== Protein content of human U937 monocytic cells (Glu-C digest) (1 to 512 of 3073) ==

U937 is a widely used human cell line derived from histiocytic lymphoma, with monocyte-like features, and was sampled here in ordinary steady-state culture. Whole-cell lysates were digested with Glu-C, an endoproteinase that cuts after glutamate rather than after lysine or arginine like trypsin. Peptides were matched to a sample-specific database built from the cells' own genome and transcriptome sequences, so that protein variants can be identified.

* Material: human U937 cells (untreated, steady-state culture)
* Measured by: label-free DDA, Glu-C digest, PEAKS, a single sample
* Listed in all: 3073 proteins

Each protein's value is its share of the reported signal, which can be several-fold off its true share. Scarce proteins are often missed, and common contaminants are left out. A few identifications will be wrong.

* HSPD1	3.3%
* PGK1	1.7%
* MSN	1.6%
* EEF2	1.6%
* ENO1	1.5%
* P4HB	1.4%
* STMN1	1.3%
* HSPA8	1.2%
* NCL	1.2%
* HSP90AB1	1%
* CALR	0.86%
* PDIA3	0.85%
* MYH9	0.85%
* CORO1A	0.79%
* PPIA	0.75%
* RPS3A	0.72%
* HSPA5	0.71%
* SSB	0.71%
* PFN1	0.69%
* PARP1	0.66%
* ATP5F1B	0.65%
* UBA1	0.55%
* HSPB1	0.54%
* MARCKS	0.52%
* HSP90B1	0.51%
* HSP90AA1	0.5%
* HNRNPM	0.5%
* TUFM	0.49%
* HNRNPA2B1	0.48%
* LCP1	0.47%
* RPS19	0.45%
* CCT8	0.45%
* H4C1	0.43%
* RPS5	0.42%
* HSPA9	0.41%
* PDCD5	0.41%
* CALM2	0.41%
* HMGB1	0.4%
* PRKCSH	0.39%
* VIM	0.39%
* TCP1	0.39%
* HNRNPU	0.38%
* FLNA	0.38%
* CCT2	0.37%
* PKM	0.36%
* PDIA6	0.35%
* IQGAP1	0.35%
* NUDC	0.35%
* XRCC5	0.35%
* ANP32A	0.35%
* TLN1	0.35%
* RPL37	0.34%
* IDH1	0.34%
* RPS12	0.34%
* YBX1	0.33%
* AARS1	0.33%
* LMNB1	0.33%
* CFL1	0.32%
* VCP	0.32%
* S100A4	0.32%
* HMGN2	0.32%
* NACA	0.32%
* TPI1	0.31%
* FABP5	0.3%
* PHGDH	0.3%
* EPRS1	0.29%
* PRDX1	0.29%
* CAPG	0.29%
* CCT4	0.29%
* S100P	0.29%
* PRKDC	0.28%
* RPS3	0.28%
* CLIC1	0.28%
* ANP32B	0.28%
* EEF1A1	0.27%
* ATP5PF	0.27%
* PARK7	0.27%
* CTSD	0.27%
* TKT	0.27%
* RNH1	0.26%
* SOD1	0.26%
* RPS10	0.26%
* EEF1G	0.26%
* HSPE1	0.25%
* HNRNPL	0.25%
* YARS1	0.24%
* DHX9	0.23%
* RPL32	0.23%
* MTHFD1	0.23%
* COTL1	0.23%
* FKBP4	0.23%
* YWHAB	0.22%
* LMNA	0.22%
* RPL13	0.22%
* RPS17	0.22%
* CDC42	0.22%
* YWHAQ	0.22%
* XRCC6	0.21%
* RPL21	0.21%
* ANXA2	0.21%
* MCM6	0.21%
* MDH1	0.2%
* PEBP1	0.2%
* RPL23	0.2%
* SF3B2	0.2%
* PRDX3	0.2%
* HYOU1	0.2%
* RPL4	0.2%
* B2M	0.2%
* NHERF1	0.2%
* PDIA4	0.2%
* LDHB	0.19%
* RPL3	0.19%
* EIF4A1	0.19%
* CACYBP	0.19%
* CAPRIN1	0.19%
* SRSF3	0.19%
* PPP2R1A	0.19%
* PCNA	0.19%
* ACAT1	0.19%
* IMPDH2	0.18%
* KPNB1	0.18%
* ARHGDIA	0.18%
* PLIN3	0.18%
* PDCD6IP	0.17%
* TPM4	0.17%
* CANX	0.17%
* LRPPRC	0.17%
* TXN	0.17%
* ERP29	0.17%
* RPL6	0.17%
* GSTP1	0.17%
* HNRNPH1	0.16%
* HNRNPA3	0.16%
* PGD	0.16%
* MCM4	0.16%
* RPS20	0.16%
* PHB1	0.16%
* PSMA5	0.16%
* BSG	0.16%
* VAMP8	0.16%
* THRAP3	0.15%
* ABCF1	0.15%
* TPR	0.15%
* HSPA1A	0.15%
* TPT1	0.15%
* MDH2	0.15%
* VASP	0.15%
* GARS1	0.15%
* YWHAE	0.15%
* DPYSL2	0.14%
* EIF3I	0.14%
* LONP1	0.14%
* TALDO1	0.14%
* CAD	0.14%
* DYNC1H1	0.14%
* EEF1B2	0.14%
* TXLNA	0.14%
* ARPC1B	0.14%
* EIF5B	0.14%
* ARHGDIB	0.14%
* RPS7	0.13%
* PRDX6	0.13%
* TRIM28	0.13%
* RPN1	0.13%
* MAP4	0.13%
* CSTB	0.13%
* RPS2	0.13%
* HNRNPF	0.13%
* PRDX5	0.13%
* CES1	0.13%
* TXNDC5	0.13%
* ITGB2	0.13%
* ARPC2	0.13%
* TAGLN2	0.13%
* BASP1	0.13%
* C1QBP	0.13%
* GLO1	0.13%
* DARS1	0.12%
* CSRP1	0.12%
* ANXA11	0.12%
* H1-2	0.12%
* MANF	0.12%
* RPL27	0.12%
* NARS1	0.11%
* CCT7	0.11%
* RPL11	0.11%
* U2AF2	0.11%
* LGALS1	0.11%
* UBA2	0.11%
* RPL9	0.11%
* PTGES3	0.11%
* ALDH18A1	0.11%
* RPS27	0.11%
* RPS14	0.11%
* TOP2B	0.11%
* ACIN1	0.11%
* EIF2S2	0.11%
* RPS28	0.11%
* VDAC1	0.11%
* RPL13A	0.11%
* RNPEP	0.11%
* PCNP	0.11%
* GATD3	0.11%
* DNAJC8	0.11%
* PFDN2	0.11%
* EIF3G	0.1%
* ACAA2	0.1%
* RPL7A	0.1%
* MTPN	0.1%
* ILF2	0.1%
* HM13	0.1%
* TXNL1	0.1%
* CAPZB	0.1%
* FASN	0.1%
* ATP5F1E	0.099%
* CD44	0.099%
* ACAT2	0.098%
* SF3A2	0.098%
* SND1	0.098%
* LMAN1	0.097%
* MCM7	0.096%
* TOMM70	0.095%
* CAT	0.093%
* CCAR2	0.093%
* SLC1A5	0.093%
* AHSA1	0.093%
* PNP	0.092%
* ACTR3	0.092%
* MCM2	0.092%
* EFHD2	0.092%
* PPM1G	0.091%
* ALDOA	0.09%
* BCAP31	0.089%
* MYDGF	0.089%
* VCL	0.089%
* KHDRBS1	0.088%
* CCT6A	0.088%
* WDR1	0.088%
* CDC37	0.088%
* SEPTIN6	0.088%
* LMNB2	0.087%
* HADHA	0.087%
* SFPQ	0.087%
* GMPS	0.086%
* PHB2	0.086%
* RPS15	0.084%
* PFKL	0.084%
* TMSB10	0.084%
* DPY30	0.083%
* KHSRP	0.083%
* RPL10A	0.083%
* GDI2	0.082%
* PSMA4	0.082%
* EIF2S1	0.081%
* RCC1	0.081%
* MNDA	0.081%
* SAP18	0.081%
* PDS5A	0.08%
* RPL7	0.08%
* RPS21	0.08%
* RPS6	0.079%
* LBR	0.079%
* RPS26	0.079%
* G3BP1	0.078%
* SSRP1	0.078%
* GART	0.078%
* TOP2A	0.078%
* RCC2	0.077%
* CTSC	0.076%
* RPS25	0.076%
* RPL35	0.075%
* PABPC1	0.074%
* RPL19	0.073%
* RTCB	0.073%
* CLIC4	0.072%
* HNRNPA0	0.072%
* SERPINB1	0.071%
* PDHA1	0.071%
* RPN2	0.071%
* PTPRC	0.071%
* HNRNPUL2	0.07%
* ACLY	0.07%
* STOML2	0.07%
* ZYX	0.07%
* HMGB2	0.07%
* TPP2	0.069%
* RPL12	0.069%
* RUVBL2	0.069%
* PPA1	0.069%
* KARS1	0.069%
* EIF6	0.068%
* SF3B1	0.067%
* PSMA2	0.067%
* HUWE1	0.067%
* XPO1	0.067%
* NEDD8	0.067%
* RAB2A	0.066%
* VARS1	0.066%
* PPIB	0.065%
* ECH1	0.065%
* SF3B3	0.065%
* EIF3A	0.065%
* SF3A1	0.065%
* PSME1	0.065%
* RPLP2	0.064%
* FEN1	0.064%
* STYXL2	0.064%
* HSP90AB4P	0.063%
* TBCB	0.063%
* HNRNPAB	0.062%
* USP5	0.062%
* PFAS	0.062%
* ETFA	0.062%
* GNB1	0.062%
* NAP1L4	0.062%
* APEX1	0.062%
* ASS1	0.061%
* PSMC5	0.061%
* CLTC	0.061%
* SNRPA1	0.06%
* USP14	0.06%
* RAN	0.06%
* PFDN6	0.059%
* ATP5F1D	0.059%
* PAICS	0.059%
* EZR	0.059%
* LETM1	0.059%
* SUMO1	0.059%
* ADH5	0.059%
* SF3A3	0.059%
* PSMB7	0.058%
* MTDH	0.058%
* EIF5	0.058%
* IARS1	0.058%
* COPB1	0.058%
* RPL26	0.057%
* APEH	0.057%
* RAC2	0.057%
* H1-4	0.057%
* HSD17B10	0.057%
* PRDX4	0.057%
* RPL36	0.056%
* FKBP1A	0.056%
* EEF1A2	0.056%
* LRRC59	0.056%
* ERLIN1	0.056%
* AHNAK	0.056%
* TOP1	0.056%
* SMARCA5	0.056%
* EEF1D	0.056%
* COX5A	0.056%
* PRPF8	0.056%
* RAB1A	0.056%
* COX4I1	0.056%
* RPL35A	0.055%
* PLEK	0.055%
* SMC1A	0.054%
* PSAP	0.053%
* RAB44	0.053%
* S100A11	0.053%
* PCBP1	0.053%
* AKR1A1	0.053%
* GLRX	0.053%
* CAND1	0.053%
* QARS1	0.053%
* LARS1	0.052%
* CHD4	0.052%
* FTSJ3	0.052%
* PSMD10	0.052%
* NANS	0.052%
* PCK2	0.052%
* TTC1	0.052%
* SNU13	0.051%
* TRAP1	0.051%
* ESD	0.051%
* PPP1CC	0.051%
* RAB5C	0.051%
* RHOA	0.051%
* CBX3	0.051%
* SNRNP200	0.051%
* IPO5	0.051%
* MCFD2	0.051%
* NIT2	0.051%
* ATXN2	0.05%
* INPP5D	0.05%
* LUC7L3	0.05%
* NUP210	0.049%
* PSMD3	0.049%
* SERPINB2	0.049%
* PSMC1	0.049%
* DDX5	0.049%
* ATP5ME	0.049%
* SUPT16H	0.049%
* DBI	0.049%
* APOBR	0.048%
* FBL	0.048%
* DDX21	0.048%
* YWHAG	0.048%
* GSR	0.048%
* CDA	0.048%
* PSIP1	0.048%
* NUDCD3	0.047%
* PTBP1	0.047%
* SMC2	0.047%
* ME2	0.047%
* PSMC3	0.047%
* NAA10	0.047%
* COPB2	0.046%
* AGPS	0.046%
* STRAP	0.046%
* AKAP8	0.046%
* RPL5	0.046%
* AIFM1	0.046%
* SRSF7	0.045%
* ARPC3	0.045%
* RPL27A	0.045%
* ATP6V1G1	0.045%
* HMGN1	0.045%
* ITGA5	0.044%
* GLRX3	0.044%
* UGP2	0.044%
* MATR3	0.044%
* COPA	0.043%
* CMPK1	0.043%
* SARNP	0.043%
* S100A6	0.043%
* SET	0.043%
* RPA1	0.043%
* COA6	0.043%
* TIMM9	0.042%
* LIG1	0.042%
* SH3BGRL	0.041%
* HADH	0.041%
* AHCY	0.041%
* COLGALT1	0.041%
* SRP68	0.041%
* PRPF19	0.04%
* ATIC	0.04%
* RCSD1	0.04%
* SLTM	0.04%
* RBM8A	0.04%
* RRM1	0.04%
* SYK	0.04%
* MSH2	0.04%
* CCT3	0.039%
* PFDN5	0.039%
* ECHS1	0.039%
* TMSB4X	0.039%
* PRDX2	0.039%
* DDX18	0.039%
* RPL8	0.039%
* EIF4A3	0.039%
* BTK	0.039%
* EIF3F	0.039%
* PSMC2	0.039%
* CDC5L	0.039%
* CLTB	0.038%
* ARF1	0.038%
* ANXA4	0.038%
* MTCH2	0.038%
* NUDT5	0.038%
* CS	0.038%
* NSF	0.038%
* RPLP0	0.038%
* HCCS	0.038%
* HNRNPH2	0.038%
* ACSS1	0.038%
* UQCRC1	0.037%
* RPL22	0.037%
* NPTN	0.037%
* PPIG	0.037%
* UNC45A	0.037%
* NAA15	0.036%
* MSH6	0.036%
* RPL30	0.036%
* SMARCC1	0.036%
* PDCD4	0.036%
* PNN	0.036%
* DDB1	0.036%
* OTUB1	0.036%
* RRBP1	0.035%
* RPSA	0.035%
* PRAM1	0.035%
* MYL6	0.035%
* EIF3C	0.035%
* AKR7A2	0.035%
* NOP56	0.035%
* FAM120A	0.035%
* P3H1	0.035%
* IARS2	0.035%
* NME1	0.035%
* SKP1	0.035%
* TIMM44	0.035%
* TFG	0.034%
* HNRNPH3	0.034%
* GLUD1	0.034%
* DCTPP1	0.034%
* ARHGAP4	0.034%
* DNAJC3	0.034%
* DLAT	0.034%
* SQOR	0.034%
* DKC1	0.034%
* RPL18A	0.034%
* SNRNP70	0.034%
* PSMC4	0.033%
* IFI16	0.033%
* NLN	0.033%
* BUB3	0.033%
* GLUL	0.033%
* COPG1	0.033%
* RPL38	0.033%

The top of the list is made up of chaperones, glycolytic enzymes, translation factors and actin-associated proteins. Leukocyte cytoskeletal proteins such as plastin-2 (LCP1) and coronin-1A rank highly, consistent with a haematopoietic origin. Glu-C digestion yields a different peptide set from trypsin, which can shift the apparent ranks of individual proteins.